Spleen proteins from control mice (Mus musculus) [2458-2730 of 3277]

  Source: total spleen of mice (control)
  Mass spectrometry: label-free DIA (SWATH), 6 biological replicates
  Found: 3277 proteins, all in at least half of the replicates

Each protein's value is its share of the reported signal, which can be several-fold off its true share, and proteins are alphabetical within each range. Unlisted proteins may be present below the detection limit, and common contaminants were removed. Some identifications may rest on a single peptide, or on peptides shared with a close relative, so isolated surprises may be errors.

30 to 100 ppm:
Aacs (Acetoacetyl-CoA synthetase); Aak1 (AP2-associated protein kinase 1); Abcb10 (ATP-binding cassette sub-family B member 10, mitochondrial); Abcd1 (ATP-binding cassette sub-family D member 1); Ahcyl1 (S-adenosylhomocysteine hydrolase-like protein 1); Alg2 (Alpha-1,3/1,6-mannosyltransferase ALG2); Ap1s2 (AP-1 complex subunit sigma-2); Apoo (MICOS complex subunit Mic26); Araf (Serine/threonine-protein kinase A-Raf); Arid1b (AT-rich interactive domain-containing protein 1B); Asl (Argininosuccinate lyase); Atxn2l (Ataxin-2-like protein); Baz1a (Bromodomain adjacent to zinc finger domain protein 1A); Bid (BH3-interacting domain death agonist).
Bpnt1 (3'(2'),5'-bisphosphate nucleotidase 1); Cd4 (T-cell surface glycoprotein CD4); Cdk5rap3 (CDK5 regulatory subunit-associated protein 3); Cers2 (Ceramide synthase 2); Cetn2 (Centrin-2); Cfdp1 (Craniofacial development protein 1); Chd2 (Chromodomain-helicase-DNA-binding protein 2); Clns1a (Methylosome subunit pICln); Cmtr1 (Cap-specific mRNA (nucleoside-2'-O-)-methyltransferase 1); Cnpy4 (Protein canopy homolog 4); Cops5 (COP9 signalosome complex subunit 5); Ctdp1 (RNA polymerase II subunit A C-terminal domain phosphatase); Cul5 (Cullin-5); Cwf19l1 (CWF19-like protein 1).
Dcun1d1 (DCN1-like protein 1); Ddx50 (ATP-dependent RNA helicase DDX50); Dennd1c (DENN domain-containing protein 1C); Dglucy (D-glutamate cyclase, mitochondrial); Dhfr (Dihydrofolate reductase); Dido1 (Death-inducer obliterator 1); Dmtn (Dematin); Dnajc10 (DnaJ homolog subfamily C member 10); Dpp7 (Dipeptidyl peptidase 2); Elp3 (Elongator complex protein 3); Emc7 (Endoplasmic reticulum membrane protein complex subunit 7); Erg28 (Ergosterol biosynthetic protein 28 homolog); Far1 (Fatty acyl-CoA reductase 1); Gatad2b (Transcriptional repressor p66-beta).
Gclc (Glutamate--cysteine ligase catalytic subunit); Gid8 (Glucose-induced degradation protein 8 homolog); Glul (Glutamine synthetase); Gnl3 (Guanine nucleotide-binding protein-like 3); Grap (GRB2-related adapter protein); Grwd1 (Glutamate-rich WD repeat-containing protein 1); Gtf2f2 (General transcription factor IIF subunit 2); Hccs (Holocytochrome c-type synthase); Hectd3 (E3 ubiquitin-protein ligase HECTD3); Hgsnat (Heparan-alpha-glucosaminide N-acetyltransferase); Hip1r (Huntingtin-interacting protein 1-related protein); Hmbs (Porphobilinogen deaminase); Il4i1 (L-amino-acid oxidase); Ints4 (Integrator complex subunit 4).
Ints5 (Integrator complex subunit 5); Itprip (Inositol 1,4,5-trisphosphate receptor-interacting protein); Kif2a (Kinesin-like protein KIF2A); Krtcap2 (Dolichyl-diphosphooligosaccharide--protein glycosyltransferase subunit KCP2); Larp7 (La-related protein 7); Las1l (Ribosomal biogenesis protein LAS1L); Luc7l (Putative RNA-binding protein Luc7-like 1); Macrod1 (ADP-ribose glycohydrolase MACROD1); Mad1l1 (Mitotic spindle assembly checkpoint protein MAD1); Maip1 (m-AAA protease-interacting protein 1, mitochondrial); Mbd3 (Methyl-CpG-binding domain protein 3); Mccc1 (Methylcrotonoyl-CoA carboxylase subunit alpha, mitochondrial); Memo1 (Protein MEMO1); Mfap1a/Mfap1b (Microfibrillar-associated protein 1A).
Mfsd10 (Major facilitator superfamily domain-containing protein 10); Mmrn1 (Multimerin-1); Mrpl13 (Large ribosomal subunit protein uL13m); Mrpl23 (Large ribosomal subunit protein uL23m); Mrps16 (Small ribosomal subunit protein bS16m); Mrrf (Ribosome-recycling factor, mitochondrial); Mta3 (Metastasis-associated protein MTA3); Mtpap (Poly(A) RNA polymerase, mitochondrial); Nat2 (Arylamine N-acetyltransferase 2); Nek7 (Serine/threonine-protein kinase Nek7); Niban1 (Protein Niban 1); Nip7 (60S ribosome subunit biogenesis protein NIP7 homolog); Noc3l (Nucleolar complex protein 3 homolog); Nrbp1 (Nuclear receptor-binding protein).
Oga (Protein O-GlcNAcase); Padi4 (Protein-arginine deiminase type-4); Papola (Poly(A) polymerase alpha); Parg (Poly(ADP-ribose) glycohydrolase); Parn (Poly(A)-specific ribonuclease PARN); Pbrm1 (Protein polybromo-1); Pdlim7 (PDZ and LIM domain protein 7); Phip (PH-interacting protein); Pik3r4 (Phosphoinositide 3-kinase regulatory subunit 4); Polr2h (DNA-directed RNA polymerases I, II, and III subunit RPABC3); Polr2i (DNA-directed RNA polymerase II subunit RPB9); Ppp3cb (Serine/threonine-protein phosphatase 2B catalytic subunit beta isoform); Prr14 (Proline-rich protein 14); Pxk (PX domain-containing protein kinase-like protein).
Q6PIU9 (Uncharacterized protein FLJ45252 homolog); Rab22a (Ras-related protein Rab-22A); Rab43 (Ras-related protein Rab-43); Ramac (RNA guanine-N7 methyltransferase activating subunit); Rbm42 (RNA-binding protein 42); Rhd (Blood group Rh(D) polypeptide); Riox2 (Ribosomal oxygenase 2); Ripk3 (Receptor-interacting serine/threonine-protein kinase 3); Rnf2 (E3 ubiquitin-protein ligase RING2); Rrs1 (Ribosome biogenesis regulatory protein homolog); Runx1 (Runt-related transcription factor 1); Sar1b (Small COPII coat GTPase SAR1B); Sec23ip (SEC23-interacting protein); Serpine2 (Glia-derived nexin).
Skap2 (Src kinase-associated phosphoprotein 2); Slc16a1 (Monocarboxylate transporter 1); Slc25a13 (Electrogenic aspartate/glutamate antiporter SLC25A13, mitochondrial); Slirp (SRA stem-loop-interacting RNA-binding protein, mitochondrial); Smap1 (Stromal membrane-associated protein 1); Smc6 (Structural maintenance of chromosomes protein 6); Smpd4 (Sphingomyelin phosphodiesterase 4); Snrpf (Small nuclear ribonucleoprotein F); Stk38 (Serine/threonine-protein kinase 38); Syne3 (Nesprin-3); Syvn1 (E3 ubiquitin-protein ligase synoviolin); Tapt1 (Transmembrane anterior posterior transformation protein 1); Tars2 (Threonine--tRNA ligase, mitochondrial); Tcf7 (Transcription factor 7).
Tfeb (Transcription factor EB); Tgtp2/Tgtp1 (T-cell-specific guanine nucleotide triphosphate-binding protein 2); Thumpd3 (tRNA (guanine(6)-N(2))-methyltransferase THUMP3); Timm22 (Mitochondrial import inner membrane translocase subunit Tim22); Timm23 (Mitochondrial import inner membrane translocase subunit Tim23); Tiprl (TIP41-like protein); Tor1b (Torsin-1B); Trappc4 (Trafficking protein particle complex subunit 4); Trmt2a (tRNA (uracil-5-)-methyltransferase homolog A); Trmt6 (tRNA (adenine(58)-N(1))-methyltransferase non-catalytic subunit TRM6); Tsr1 (Pre-rRNA-processing protein TSR1 homolog); Ube2z (Ubiquitin-conjugating enzyme E2 Z); Ube4b (Ubiquitin conjugation factor E4 B); Ubqln2 (Ubiquilin-2).
Ubxn1 (UBX domain-containing protein 1); Usp24 (Ubiquitin carboxyl-terminal hydrolase 24); Vamp7 (Vesicle-associated membrane protein 7); Vps36 (Vacuolar protein-sorting-associated protein 36); Vti1b (Vesicle transport through interaction with t-SNAREs homolog 1B); Wdr82 (WD repeat-containing protein 82); Wtap (Pre-mRNA-splicing regulator WTAP); Xpo7 (Exportin-7); Xrcc6 (X-ray repair cross-complementing protein 6); Ykt6 (Synaptobrevin homolog YKT6); Yme1l1 (ATP-dependent zinc metalloprotease YME1L1); Zc3h18 (Zinc finger CCCH domain-containing protein 18); Zc3h4 (Zinc finger CCCH domain-containing protein 4); Znf512 (Zinc finger protein 512).

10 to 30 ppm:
Aarsd1 (Alanyl-tRNA editing protein Aarsd1); Abhd11 (sn-1-specific diacylglycerol lipase ABHD11); Adi1 (Acireductone dioxygenase); Agpat3 (1-acyl-sn-glycerol-3-phosphate acyltransferase gamma); Alkbh5 (RNA demethylase ALKBH5); Anapc1 (Anaphase-promoting complex subunit 1); Ankrd13a (Ankyrin repeat domain-containing protein 13A); Arih1 (E3 ubiquitin-protein ligase ARIH1); Ash2l (Set1/Ash2 histone methyltransferase complex subunit ASH2); Atp8a1 (Phospholipid-transporting ATPase IA); B4galt1 (Beta-1,4-galactosyltransferase 1); Btla (B- and T-lymphocyte attenuator); Cdk9 (Cyclin-dependent kinase 9); Cdkn2aip (CDKN2A-interacting protein); Champ1 (Chromosome alignment-maintaining phosphoprotein 1); Cops6 (COP9 signalosome complex subunit 6); Cttn (Src substrate cortactin); Cul1 (Cullin-1); Cyth4 (Cytohesin-4); Ddx56 (Probable ATP-dependent RNA helicase DDX56).
Dffb (DNA fragmentation factor subunit beta); Dnttip1 (Deoxynucleotidyltransferase terminal-interacting protein 1); Ebna1bp2 (Probable rRNA-processing protein EBP2); Efl1 (Elongation factor-like GTPase 1); Eif2a (Eukaryotic translation initiation factor 2A); Eif2b5 (Translation initiation factor eIF2B subunit epsilon); Elf1 (ETS-related transcription factor Elf-1); Endog (Endonuclease G, mitochondrial); Enoph1 (Enolase-phosphatase E1); Ep300 (Histone acetyltransferase p300); Epn1 (Epsin-1); Ero1a (ERO1-like protein alpha); Evi2b (Protein EVI2B); Exog (Nuclease EXOG, mitochondrial); Fhod1 (FH1/FH2 domain-containing protein 1); Fv4 (Retrovirus-related Env polyprotein from Fv-4 locus); Galnt1 (Polypeptide N-acetylgalactosaminyltransferase 1); Gga2 (ADP-ribosylation factor-binding protein GGA2); Gmds (GDP-mannose 4,6 dehydratase); Gmeb2 (Glucocorticoid modulatory element-binding protein 2).
Golt1b (Vesicle transport protein GOT1B); Gorasp2 (Golgi reassembly-stacking protein 2); Gtf2a2 (Transcription initiation factor IIA subunit 2); Hat1 (Histone acetyltransferase type B catalytic subunit); Helz2 (3'-5' exoribonuclease HELZ2); Hspa1b/Hspa1a (Heat shock 70 kDa protein 1B); Hspa4l (Heat shock 70 kDa protein 4L); Hspbp1 (Hsp70-binding protein 1); Htatsf1 (17S U2 SnRNP complex component HTATSF1); Igkv5-48 (Immunoglobulin kappa variable 5-48); Ints14 (Integrator complex subunit 14); Ints3 (Integrator complex subunit 3); Isg20 (Interferon-stimulated gene 20 kDa protein); Jpt2 (Jupiter microtubule associated homolog 2); Kdm1a (Lysine-specific histone demethylase 1A); Kdm3b (Lysine-specific demethylase 3B); Kynu (Kynureninase); Lrch1 (Leucine-rich repeat and calponin homology domain-containing protein 1); Lrp1 (Prolow-density lipoprotein receptor-related protein 1); Lsm12 (Protein LSM12).
Mcu (Calcium uniporter protein, mitochondrial); Mia2 (Melanoma inhibitory activity protein 2); Mien1 (Migration and invasion enhancer 1); Mrpl1 (Large ribosomal subunit protein uL1m); Mrpl10 (Large ribosomal subunit protein uL10m); Mrpl15 (Large ribosomal subunit protein uL15m); Mrpl24 (Large ribosomal subunit protein uL24m); Mrpl55 (Large ribosomal subunit protein mL55); mt-Co3 (Cytochrome c oxidase subunit 3); Mug1 (Murinoglobulin-1); Naa10 (N-alpha-acetyltransferase 10); Ndufaf3 (NADH dehydrogenase [ubiquinone] 1 alpha subcomplex assembly factor 3); Nme3 (Nucleoside diphosphate kinase 3); Nol11 (Nucleolar protein 11); Nop16 (Nucleolar protein 16); Nosip (Nitric oxide synthase-interacting protein); Nt5c2 (Cytosolic purine 5'-nucleotidase); Ntpcr (Cancer-related nucleoside-triphosphatase homolog); Nup58 (Nucleoporin p58/p45); Pak1ip1 (p21-activated protein kinase-interacting protein 1).
Pals2 (Protein PALS2); Parp9 (Protein mono-ADP-ribosyltransferase PARP9); Pex14 (Peroxisomal membrane protein PEX14); Pgm2l1 (Glucose 1,6-bisphosphate synthase); Phpt1 (14 kDa phosphohistidine phosphatase); Pnpo (Pyridoxine-5'-phosphate oxidase); Pole3 (DNA polymerase epsilon subunit 3); Pon2 (Serum paraoxonase/arylesterase 2); Ppil4 (Peptidyl-prolyl cis-trans isomerase-like 4); Ppm1a (Protein phosphatase 1A); Ppme1 (Protein phosphatase methylesterase 1); Ppp1r9b (Neurabin-2); Ppp2r5a (Serine/threonine-protein phosphatase 2A 56 kDa regulatory subunit alpha isoform); Prkag1 (5'-AMP-activated protein kinase subunit gamma-1); Prorsd1 (Prolyl-tRNA synthetase associated domain-containing protein 1); Ptpn18 (Tyrosine-protein phosphatase non-receptor type 18); Ptpn7 (Tyrosine-protein phosphatase non-receptor type 7); Rbm4/Rbm4b (RNA-binding protein 4); Rbm5 (RNA-binding protein 5); Rbm7 (RNA-binding protein 7).
Rfc2 (Replication factor C subunit 2); Rnaseh2c (Ribonuclease H2 subunit C); Rps19bp1 (Active regulator of SIRT1); Rps6ka1 (Ribosomal protein S6 kinase alpha-1); Senp3 (Sentrin-specific protease 3); Siglec10 (Sialic acid-binding Ig-like lectin 10); Sirt7 (NAD-dependent protein deacetylase sirtuin-7); Slc30a7 (Zinc transporter 7); Ssu72 (RNA polymerase II subunit A C-terminal domain phosphatase SSU72); Taf9 (Transcription initiation factor TFIID subunit 9); Tbc1d13 (TBC1 domain family member 13); Tbc1d17 (TBC1 domain family member 17); Ttpal (Alpha-tocopherol transfer protein-like); Vps16 (Vacuolar protein sorting-associated protein 16 homolog); Vwa8 (von Willebrand factor A domain-containing protein 8); Washc3 (WASH complex subunit 3); Wdr91 (WD repeat-containing protein 91); Xpot (Exportin-T); Yif1b (Protein YIF1B).